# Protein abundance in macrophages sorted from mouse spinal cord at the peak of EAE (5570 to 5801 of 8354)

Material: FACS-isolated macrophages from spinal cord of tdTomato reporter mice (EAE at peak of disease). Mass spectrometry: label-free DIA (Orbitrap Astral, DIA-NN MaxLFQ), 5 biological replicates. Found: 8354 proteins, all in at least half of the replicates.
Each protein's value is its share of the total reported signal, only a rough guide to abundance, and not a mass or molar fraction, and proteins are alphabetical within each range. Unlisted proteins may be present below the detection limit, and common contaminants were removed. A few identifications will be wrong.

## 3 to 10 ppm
  Abitram [Q80ZQ9]
  Acot6 [Q32Q92]
  Adgre4 [Q91ZE5]
  Agfg2 [Q80WC7]
  Ak4 [Q9WUR9]
  Aldh1a2 [Q62148]
  Alg10b [Q3UGP8]
  Alpk1 [Q9CXB8]
  Aoah [O35298]
  Ap4b1 [Q9WV76]
  Ap4e1 [Q80V94]
  Arnt [P53762]
  Arsk [Q9D2L1]
  Asrgl1 [Q8C0M9]
  Atf7 [Q8R0S1]
  Atg101 [Q9D8Z6]
  Atp2b2 [Q9R0K7]
  Bnip3 [O55003]
  Brms1 [Q99N20]
  C2 [P21180]
  Cars2 [Q8BYM8]
  Casz1 [Q9CWL2]
  Cbx8 [Q9QXV1]
  Cd177 [Q8R2S8]
  Cd200r1 [Q9ES57]
  Cd274 [Q9EP73]
  Cd80 [Q00609]
  Cdk12 [Q14AX6]
  Cenpl [Q3U3S3]
  Cfh [P06909]
  Champ1 [Q8K327]
  Chrac1 [Q9JKP8]
  Ckm [P07310]
  Coq10b [Q3THF9]
  Coq4 [Q8BGB8]
  Crebbp [P45481]
  Ctu1 [Q99J10]
  Dalrd3 [Q6PJN8]
  Dcaf10 [A2AKB9]
  Dctpp1 [Q9QY93]
  Dda1 [Q9D9Z5]
  Dennd11 [Q3UHG7]
  Derpc [P0CG14]
  Dipk1a [Q9D6I7]
  Dph1 [Q5NCQ5]
  Ece1 [Q4PZA2]
  Emilin2 [Q8K482]
  Enpp6 [Q8BGN3]
  Entpd4 [Q9DBT4]
  Epb41l1 [Q9Z2H5]
  Epcam [Q99JW5]
  Fas [P25446]
  Fcf1 [Q9CTH6]
  Fdx1 [P46656]
  Fkrp [Q8CG64]
  Fpr1 [P33766]
  Frmd4a [Q8BIE6]
  Fxn [O35943]
  Gabpb1 [Q00420]
  Galnt3 [P70419]
  Gatad2b [Q8VHR5]
  Gcfc2 [Q8BKT3]
  Ggcx [Q9QYC7]
  Gle1 [Q8R322]
  Glra1 [Q64018]
  Gmeb1 [Q9JL60]
  Gpr89 [Q8BS95]
  Gskip [Q8BGR8]
  Gstm4 [Q8R5I6]
  Gtf2e2 [Q9D902]
  Hal [P35492]
  Haus3 [Q8QZX2]
  Hdac5 [Q9Z2V6]
  Hexim1 [Q8R409]
  Il18 [P70380]
  Il1rap [Q61730]
  Ing5 [Q9D8Y8]
  Isca2 [Q9DCB8]
  Jmy [Q9QXM1]
  Jpt2 [Q6PGH2]
  Kbtbd2 [G3X9X1]
  Kcnn4 [O89109]
  Kctd5 [Q8VC57]
  Kdm4a [Q8BW72]
  Kdm4b [Q91VY5]
  Kif15 [Q6P9L6]
  Klhl6 [Q6V595]
  Krit1 [Q6S5J6]
  Kxd1 [Q80XH1]
  L3mbtl3 [Q8BLB7]
  Lama2 [Q60675]
  Larp4 [Q8BWW4]
  Leng9 [Q8BTN6]
  Lmbrd2 [Q8C561]
  Lmtk2 [Q3TYD6]
  Lpcat4 [Q6NVG1]
  Lrp10 [Q7TQH7]
  Lss [Q8BLN5]
  Lyplal1 [Q3UFF7]
  Lyrm4 [Q8K215]
  Macrod1 [Q922B1]
  Mctp1 [E9PV86]
  Mdc1 [Q5PSV9]
  Med22 [Q62276]
  Milr1 [Q3TB92]
  Mocs2 [Q9Z223]
  Mpg [Q04841]
  Mreg [Q6NVG5]
  Mrm1 [Q99J25]
  Mrpl16 [Q99N93]
  Mrps15 [Q9DC71]
  Mtg1 [Q8R2R6]
  Mvb12a [Q78HU3]
  Mvb12b [Q6KAU4]
  Mycbp [Q9EQS3]
  Myo1b [P46735]
  Mysm1 [Q69Z66]
  Natd1 [Q9DBW3]
  Ncoa2 [Q61026]
  Ncor2 [Q9WU42]
  Nde1 [Q9CZA6]
  Nedd4 [P46935]
  Nepro [Q8R2U2]
  Neurl4 [Q5NCX5]
  Ntpcr [Q9CQA9]
  Numbl [O08919]
  Optn [Q8K3K8]
  P03987 Ig gamma-3 chain C region
  Pde6d [O55057]
  Pex13 [Q9D0K1]
  Phospho2 [Q9D9M5]
  Plcg1 [Q62077]
  Pogk [Q80TC5]
  Poll [Q9QXE2]
  Polr1e [Q8K202]
  Polr3e [Q9CZT4]
  Polr3f [Q921X6]
  Pot1 [Q91WC1]
  Ppp1r37 [Q8BKR5]
  Prg3 [Q9JL95]
  Prpf18 [Q8BM39]
  Ptcd1 [Q8C2E4]
  Q8R3Y5 Uncharacterized protein C19orf47 homolog
  Q91WE4 UPF0729 protein C18orf32 homolog
  Q9CWU4 UPF0690 protein C1orf52 homolog
  Q9D7E4 UPF0449 protein C19orf25 homolog
  Qtrt2 [B8ZXI1]
  Rabgap1l [A6H6A9]
  Ramp1 [Q9WTJ5]
  Rbm27 [Q5SFM8]
  Rcn1 [Q05186]
  Rell1 [Q8K2J7]
  Retnlg [Q8K426]
  Riok2 [Q9CQS5]
  Rnaseh2c [Q9CQ18]
  Rnf25 [Q9QZR0]
  Rpp25l [Q99JH1]
  Rspry1 [Q8BVR6]
  Samtor [Q8BXK4]
  Scrib [Q80U72]
  Sdr39u1 [Q5M8N4]
  Senp1 [P59110]
  Senp6 [Q6P7W0]
  Serpina3n [Q91WP6]
  Setd1b [Q8CFT2]
  Setdb2 [Q8C267]
  Sh3pxd2a [O89032]
  Sharpin [Q91WA6]
  Shoc2 [O88520]
  Sipa1l2 [Q80TE4]
  Sipa1l3 [G3X9J0]
  Slc23a2 [Q9EPR4]
  Slc25a46 [Q9CQS4]
  Slc28a2 [O88627]
  Slc49a3 [Q8CE47]
  Slc6a9 [P28571]
  Slc7a7 [Q9Z1K8]
  Smg8 [Q8VE18]
  Smyd3 [Q9CWR2]
  St3gal4 [Q91Y74]
  Stau1 [Q9Z108]
  Steep1 [Q8VDP2]
  Stk11 [Q9WTK7]
  Stk39 [Q9Z1W9]
  Sumf2 [Q8BPG6]
  Synj2 [Q9D2G5]
  Taf1 [Q80UV9]
  Taf7 [Q9R1C0]
  Tarbp2 [P97473]
  Tbc1d20 [Q9D9I4]
  Tefm [Q5SSK3]
  Tent4b [Q68ED3]
  Tfcp2 [Q9ERA0]
  Tjp1 [P39447]
  Tlk1 [Q8C0V0]
  Tlr1 [Q9EPQ1]
  Tlr12 [Q6QNU9]
  Tmem256 [Q5F285]
  Tmlhe [Q91ZE0]
  Tnfaip3 [Q60769]
  Tomm6 [Q9CQN3]
  Trem1 [Q9JKE2]
  Trit1 [Q80UN9]
  Trmt44 [Q9D2Q2]
  Trpm7 [Q923J1]
  Tsc22d4 [Q9EQN3]
  Tsen2 [Q6P7W5]
  Tsr2 [Q8C8T8]
  Tti1 [Q91V83]
  Ttyh3 [Q6P5F7]
  Tubgcp6 [G5E8P0]
  Txndc15 [Q6P6J9]
  Ubac1 [Q8VDI7]
  Ubl7 [Q91W67]
  Uqcc2 [Q9CQY6]
  Usf1 [Q61069]
  Usp33 [Q8R5K2]
  Utp11 [Q9CZJ1]
  Utp14a [Q640M1]
  Vhl [P40338]
  Vps72 [Q62481]
  Vtn [P29788]
  Wars2 [Q9CYK1]
  Wdr83 [Q9DAJ4]
  Xiap [Q60989]
  Zcrb1 [Q9CZ96]
  Zdhhc17 [Q80TN5]
  Zdhhc20 [Q5Y5T1]
  Zfp91 [Q62511]
  Znf106 [O88466]
  Znf148 [Q61624]
  Znf652 [Q5DU09]